Title: Fer Ferritin in Ixodes ricinus

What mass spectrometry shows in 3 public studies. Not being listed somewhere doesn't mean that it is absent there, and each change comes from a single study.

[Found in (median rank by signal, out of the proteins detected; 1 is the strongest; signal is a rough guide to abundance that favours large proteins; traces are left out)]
midgut; rank 15 of 430 (3 studies, 9 to 33)

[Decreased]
midgut of adult female Ixodes ricinus ticks | 1 day of feeding vs unfed | 2.1-fold (n=3)
midgut of adult female Ixodes ricinus ticks | 3 days of feeding vs unfed | 10-fold (n=3)
midgut of adult female Ixodes ricinus ticks | 5 days of feeding vs unfed | 5.1-fold (n=3)
midgut of adult female Ixodes ricinus ticks | 4 days after detachment vs unfed | 3.9-fold (n=3)
midgut of adult female Ixodes ricinus ticks | 6 days after detachment vs unfed | 2.9-fold (n=3)